Sus scrofa STT3A (Dolichyl-diphosphooligosaccharide--protein glycotransferase)

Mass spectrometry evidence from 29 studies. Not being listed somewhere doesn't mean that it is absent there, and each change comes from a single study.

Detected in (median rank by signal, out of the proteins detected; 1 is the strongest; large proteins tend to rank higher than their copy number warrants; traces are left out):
oocytes; #170 of 1700 (1 study)
pituitary gland; #370 of 6400 (1 study)
pancreas; #370 of 6500 (2 studies, 350 to 400)
cecum; #340 of 3500 (1 study)
pancreatic ductal organoids; #580 of 8300 (1 study)
granulosa cells; #390 of 3700 (2 studies, 250 to 540)
anterior pituitary cells; #520 of 6400 (1 study)
ileum; #370 of 3300 (1 study)
stomach pylorus; #480 of 3000 (1 study)
proximal colon; #550 of 3500 (1 study)
distal colon; #530 of 3200 (1 study)
lung; #750 of 6100 (1 study)
endometrium; #700 of 5100 (1 study)
jejunum; #580 of 3500 (1 study)
liver; #670 of 3700 (2 studies, 500 to 840)
articular cartilage; #260 of 520 (1 study)
bladder urothelium; #260 of 490 (1 study)
artery; #620 of 2100 (1 study)
duodenum; #940 of 3500 (1 study)
lung; #1100 of 4600 (1 study)
IPEC-J2 cells; #780 of 2000 (1 study)
IPEC-J2 cells (Sus scrofa with Salmonella enterica); #790 of 2100 (1 study)
jejunum (Sus scrofa domesticus with Porcine epidemic diarrhea virus); #620 of 1300 (1 study)
breast; #810 of 2200 (1 study)
jejunum; #720 of 1300 (1 study)
peripheral blood mononuclear cells; #1100 of 2800 (1 study)
heart left ventricle; #1200 of 3500 (1 study)
kidney; #1200 of 3300 (1 study)
lung lower lobe; #1300 of 3200 (1 study)
longissimus dorsi muscle; #1700 of 5100 (1 study)
airway leukocytes; #1200 of 2400 (1 study)
lung upper lobe; #1300 of 2900 (1 study)
vocal fold; #980 of 1600 (1 study)
glomerulus; #950 of 1400 (1 study)
left atrium; #2500 of 5200 (1 study)
right atrium; #3000 of 5200 (1 study)
right ventricle; #2900 of 5000 (1 study)
caudate nucleus; #3200 of 5100 (1 study)
left ventricle; #3200 of 5000 (1 study)

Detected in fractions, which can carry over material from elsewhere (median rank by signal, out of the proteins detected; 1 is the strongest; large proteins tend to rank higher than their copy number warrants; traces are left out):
breast, decellularized extracellular matrix; #200 of 1300 (1 study)
artery, decellularized extracellular matrix; #610 of 2400 (1 study)